# Callithrix jacchus ASPH – Aspartate beta-hydroxylase

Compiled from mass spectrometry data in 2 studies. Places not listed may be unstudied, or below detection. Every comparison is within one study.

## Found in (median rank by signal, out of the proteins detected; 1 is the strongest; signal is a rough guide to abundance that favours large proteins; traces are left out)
- testicular peritubular cells	rank 990 of 2200 (1 study)
- testis	rank 1200 of 2500 (1 study)

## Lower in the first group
- immortalized marmoset testicular peritubular cells (iMKTPC) in culture; bleomycin (25 µg/ml, 24 h, analysed after 10 days) vs DMSO vehicle: 2.8x (n=4)